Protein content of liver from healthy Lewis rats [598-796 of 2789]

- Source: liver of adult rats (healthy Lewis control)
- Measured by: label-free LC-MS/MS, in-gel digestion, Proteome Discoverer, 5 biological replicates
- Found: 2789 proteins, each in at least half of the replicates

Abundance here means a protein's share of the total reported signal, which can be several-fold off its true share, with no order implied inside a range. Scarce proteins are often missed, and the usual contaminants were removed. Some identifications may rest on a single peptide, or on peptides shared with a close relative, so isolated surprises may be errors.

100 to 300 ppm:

| id | protein |
| --- | --- |
| AAH58465.1 | ribosomal protein S11 |
| AAH64656.1 | Ak3 protein |
| AAI29078.1 | Rtn3 protein |
| AAI68650.1 | RGD1310159 protein |
| AAL67850.1 | UDP-glucuronosyltransferase 1A5 |
| AAL67853.1 | UDP-glucuronosyltransferase 1A6 |
| AAP91689.1 | CD99, partial |
| AAP92555.1 |  |
| AAP92591.1 |  |
| Abcb11 | Bile salt export pump |
| ABN51165.1 | Mitochondrial chloride intracellular channel 4 |
| Acat2 | Acetyl-CoA acetyltransferase, cytosolic |
| Acnat2 | Acyl-coenzyme A amino acid N-acyltransferase 2 |
| Adh4 | All-trans-retinol dehydrogenase [NAD(+)] ADH4 |
| AGV38990.1 | Proteasome subunit beta type-8 |
| Agxt | Alanine--glyoxylate aminotransferase |
| Ambp | Protein AMBP |
| Ap2b1 | AP-2 complex subunit beta |
| Apeh | Acylamino-acid-releasing enzyme |
| Arl8b | ADP-ribosylation factor-like protein 8B |
| Arpc2 | Actin-related protein 2/3 complex subunit 2 |
| As3mt | Arsenite methyltransferase |
| Asrgl1 | Isoaspartyl peptidase/L-asparaginase |
| Atp1b1 | Sodium/potassium-transporting ATPase subunit beta-1 |
| Atp5f1e | ATP synthase F(1) complex subunit epsilon, mitochondrial |
| Atp5me | ATP synthase F(0) complex subunit e, mitochondrial |
| Atp6v1b2 | V-type proton ATPase subunit B, brain isoform |
| Bckdha | 2-oxoisovalerate dehydrogenase subunit alpha, mitochondrial |
| C9 | Complement component C9 |
| CAE48381.1 | TPA: proteasome subunit alpha type 3-like |
| Carhsp1 | Calcium-regulated heat stable protein 1 |
| Ces1d | Carboxylesterase 1D |
| Cfl1 | Cofilin-1 |
| Cisd1 | CDGSH iron-sulfur domain-containing protein 1 |
| Cltb | Clathrin light chain B |
| Cndp2 | Cytosolic non-specific dipeptidase |
| Copb1 | Coatomer subunit beta |
| Coq9 | Ubiquinone biosynthesis protein COQ9, mitochondrial |
| Cox5b | Cytochrome c oxidase subunit 5B, mitochondrial |
| Cox6c2 | Cytochrome c oxidase subunit 6C-2 |
| Crym | Ketimine reductase mu-crystallin |
| Ctsc | Dipeptidyl peptidase 1 |
| Cyp2c13 | Cytochrome P450 2C13, male-specific |
| Cyp2c70 | Cytochrome P450 2C70 |
| Cyp4a10 | Cytochrome P450 4A10 |
| Cyp4a2 | Cytochrome P450 4A2 |
| Cyp51a1 | Lanosterol 14-alpha demethylase |
| Decr2 | Peroxisomal 2,4-dienoyl-CoA reductase [(3E)-enoyl-CoA-producing] |
| Dhrs4 | Dehydrogenase/reductase SDR family member 4 |
| Dnajc3 | DnaJ homolog subfamily C member 3 |
| Dpp3 | Dipeptidyl peptidase 3 |
| Dpyd | Dihydropyrimidine dehydrogenase [NADP(+)] |
| EDL75367.1 | rCG24013, isoform CRA_a |
| EDL78064.1 |  |
| EDL91303.1 | RAB7, member RAS oncogene family, isoform CRA_b |
| EDL91690.1 | inhibitor of kappa light polypeptide enhancer in B-cells, kinase complex-associated protein, isoform CRA_a |
| EDL92756.1 | adenine phosphoribosyl transferase (predicted), isoform CRA_a |
| EDL93148.1 | gelsolin, isoform CRA_a |
| EDL95540.1 | isocitrate dehydrogenase 3 (NAD+) alpha, isoform CRA_a |
| EDL97037.1 |  |
| EDL98505.1 | tocopherol (alpha) transfer protein, isoform CRA_b |
| EDM05904.1 | rCG34984, isoform CRA_b |
| EDM06288.1 | N-ethylmaleimide sensitive fusion protein, isoform CRA_b |
| EDM09843.1 | Polymeric immunoglobulin receptor |
| EDM10427.1 | rCG44679, isoform CRA_b |
| Eef1a2 | Elongation factor 1-alpha 2 |
| Eif3c | Eukaryotic translation initiation factor 3 subunit C |
| Erp29 | Endoplasmic reticulum resident protein 29 |
| Galm | Galactose mutarotase |
| Gclm | Glutamate--cysteine ligase regulatory subunit |
| Gdi1 | Rab GDP dissociation inhibitor alpha |
| Glo1 | Lactoylglutathione lyase |
| Gstt1 | Glutathione S-transferase theta-1 |
| Hagh | Hydroxyacylglutathione hydrolase, mitochondrial |
| Hexb | Beta-hexosaminidase subunit beta |
| Hibch | 3-hydroxyisobutyryl-CoA hydrolase, mitochondrial |
| Hnrnpd | Heterogeneous nuclear ribonucleoprotein D0 |
| Iah1 | Isoamyl acetate-hydrolyzing esterase 1 homolog |
| Igh-1a | Ig gamma-2B chain C region |
| Impact | Protein IMPACT |
| Kyat3 | Kynurenine--oxoglutarate transaminase 3 |
| Lamp2 | Lysosome-associated membrane glycoprotein 2 |
| Letm1 | Mitochondrial proton/calcium exchanger protein |
| Lman1 | Protein ERGIC-53 |
| Mlycd | Malonyl-CoA decarboxylase, mitochondrial |
| Mmgt1 | ER membrane protein complex subunit 5 |
| Mogs | Mannosyl-oligosaccharide glucosidase |
| Ndufv2 | NADH dehydrogenase [ubiquinone] flavoprotein 2, mitochondrial |
| Nit1 | Deaminated glutathione amidase |
| NP_001007146.1 | Catenin alpha-1 |
| NP_001008282.1 | 26S proteasome non-ATPase regulatory subunit 3 |
| NP_001009275.1 | enoyl-Coenzyme A delta isomerase 3 |
| NP_001011892.1 | Alpha-2-antiplasmin precursor |
| NP_001011959.2 | lysosomal protective protein precursor |
| NP_001013150.1 | F-box only protein 16 |
| NP_001028854.1 | Sedoheptulokinase |
| NP_001071053.1 | protein canopy homolog 2 precursor |
| NP_001073358.2 | Selenide, water dikinase 2 |
| NP_001099188.2 | Vacuolar protein sorting-associated protein 35 |
| NP_001099202.1 | protein transport protein Sec23A |
| NP_001099599.1 | Zinc-binding alcohol dehydrogenase domain-containing protein 2 |
| NP_001099704.1 | Persulfide dioxygenase ETHE1, mitochondrial |
| NP_001100089.1 | Ubiquitin carboxyl-terminal hydrolase 5 |
| NP_001100145.1 | Enoyl-CoA hydratase domain-containing protein 2, mitochondrial |
| NP_001100168.1 | GDH/6PGL endoplasmic bifunctional protein precursor |
| NP_001100761.2 | inter-alpha-trypsin inhibitor heavy chain H1 precursor |
| NP_001101425.2 | Histidine triad nucleotide-binding protein 2, mitochondrial |
| NP_001101556.1 | Early endosome antigen 1 |
| NP_001101788.1 | V-type proton ATPase catalytic subunit A |
| NP_001101954.1 | nodal modulator 1 precursor |
| NP_001102310.1 | Signal recognition particle 68 kDa protein |
| NP_001102560.1 | SEC14-like protein 4 |
| NP_001103082.1 | Ribosomal protein S4, Y-linked 2 |
| NP_001121025.1 | Cytochrome b-c1 complex subunit 7 |
| NP_001185509.1 | nascent polypeptide-associated complex subunit alpha isoform 2 |
| NP_001258305.1 | C3 and PZP-like, alpha-2-macroglobulin domain containing 8 precursor |
| NP_001264151.1 | NADH dehydrogenase [ubiquinone] 1 alpha subcomplex subunit 13 |
| NP_001292142.1 | Clustered mitochondria protein homolog |
| NP_036732.2 | NADP-dependent malic enzyme |
| NP_036739.2 | Neurofilament heavy polypeptide |
| NP_445959.1 | nucleoside diphosphate kinase 3 precursor |
| NP_446253.2 | SEC14-like protein 2 |
| NP_446358.2 | glutathione reductase |
| Nudt3 | Diphosphoinositol polyphosphate phosphohydrolase 1 |
| Pak2 | Serine/threonine-protein kinase PAK 2 |
| Pcbd1 | Pterin-4-alpha-carbinolamine dehydratase |
| Pcyox1 | Prenylcysteine oxidase 1 |
| Pdcd6ip | Programmed cell death 6-interacting protein |
| Pgls | 6-phosphogluconolactonase |
| Plp1 | Myelin proteolipid protein |
| Ppp1r7 | Protein phosphatase 1 regulatory subunit 7 |
| Psma2 | Proteasome subunit alpha type-2 |
| Psmb3 | Proteasome subunit beta type-3 |
| Psmb5 | Proteasome subunit beta type-5 |
| Ptgr1 | Prostaglandin reductase 1 |
| Q5U2Q3 | Ester hydrolase C11orf54 homolog |
| Rab11b | Ras-related protein Rab-11B |
| Rack1 | Small ribosomal subunit protein RACK1 |
| Rbmxl1 | RNA binding motif protein, X-linked-like-1 |
| Rpl7 | Large ribosomal subunit protein uL30 |
| Rps10 | Small ribosomal subunit protein eS10 |
| Rps9 | Small ribosomal subunit protein uS4 |
| S100a9 | Protein S100-A9 |
| Samm50 | Sorting and assembly machinery component 50 homolog |
| Sar1b | Small COPII coat GTPase SAR1B |
| Sec22b | Vesicle-trafficking protein SEC22b |
| Sh3gl2 | Endophilin-A1 |
| Slc16a1 | Monocarboxylate transporter 1 |
| Slc25a15 | Mitochondrial ornithine transporter 1 |
| Spr | Sepiapterin reductase |
| Sptbn2 | Spectrin beta chain, non-erythrocytic 2 |
| Ssr1 | Translocon-associated protein subunit alpha |
| Stmn1 | Stathmin |
| Tat | Tyrosine aminotransferase |
| Timm13 | Mitochondrial import inner membrane translocase subunit Tim13 |
| Tmod2 | Tropomodulin-2 |
| Txnrd1 | Thioredoxin reductase 1, cytoplasmic |
| Uso1 | General vesicular transport factor p115 |
| Vars1 | Valine--tRNA ligase |
| XP_001064186.2 | melanoma inhibitory activity protein 3 isoform X2 |
| XP_001068232.2 | 40S ribosomal protein S13-like |
| XP_002729438.2 | LOW QUALITY PROTEIN: 60S ribosomal protein L22 |
| XP_003753602.3 | proteasome subunit beta type-6 |
| XP_003754442.1 | isobutyryl-CoA dehydrogenase, mitochondrial isoform X2 |
| XP_003754543.3 | methylmalonyl-CoA mutase, mitochondrial |
| XP_006228043.1 | proteasome subunit beta type-1 isoform X1 |
| XP_006229731.1 | phosphatidylinositol-binding clathrin assembly protein isoform X1 |
| XP_006231272.1 | glycine dehydrogenase (decarboxylating), mitochondrial isoform X1 |
| XP_006231336.1 | bifunctional 3'-phosphoadenosine 5'-phosphosulfate synthase 2 isoform X1 |
| XP_006232213.1 | inositol monophosphatase 1 isoform X1 |
| XP_006233644.1 | tubulin beta-4B chain isoform X1 |
| XP_006236323.1 | non-muscle caldesmon isoform X2 |
| XP_006238508.1 | putative tyrosine-protein phosphatase auxilin isoform X1 |
| XP_006240160.1 | proteasome subunit alpha type-6 isoform X1 |
| XP_006241833.1 | 5-oxoprolinase isoform X1 |
| XP_006242870.1 | dolichyl-diphosphooligosaccharide--protein glycosyltransferase subunit STT3A isoform X1 |
| XP_006243457.1 | tropomyosin alpha-1 chain isoform X8 |
| XP_006243883.1 | microtubule-associated protein 4 isoform X9 |
| XP_006244914.2 | tripeptidyl-peptidase 2 isoform X2 |
| XP_006246686.1 | eukaryotic initiation factor 4A-I isoform X1 |
| XP_006247049.1 | 26S proteasome non-ATPase regulatory subunit 11 isoform X1 |
| XP_006247157.1 | myeloperoxidase isoform X1 |
| XP_006251204.1 | grpE protein homolog 1, mitochondrial isoform X1 |
| XP_006251842.1 | filamin-B isoform X1 |
| XP_008760388.1 | adenosine deaminase-like protein isoform X1 |
| XP_008762280.1 | nuclease-sensitive element-binding protein 1 isoform X1 |
| XP_008765606.1 | vesicle-associated membrane protein-associated protein A isoform X1 |
| XP_008766092.1 | ADP-ribosylation factor 1 isoform X1 |
| XP_008767208.1 | ras-related C3 botulinum toxin substrate 1 isoform X1 |
| XP_008768219.1 | UDP-glucuronosyltransferase 2B17 isoform X2 |
| XP_008773742.1 | LOW QUALITY PROTEIN: calcium-binding mitochondrial carrier protein Aralar1 isoform X2 |
| XP_017444287.1 | syntaxin-1B isoform X1 |
| XP_017445175.1 | major vault protein isoform X1 |
| XP_017448672.1 | aflatoxin B1 aldehyde reductase member 3 isoform X1 |
| XP_017454638.1 | UDP-glucuronosyltransferase 2B37 isoform X2 |
| XP_221359.1 | 40S ribosomal protein S26-like |
| Xylb | Xylulose kinase |
| Yars1 | Tyrosine--tRNA ligase, cytoplasmic |
| Ywhaq | 14-3-3 protein theta |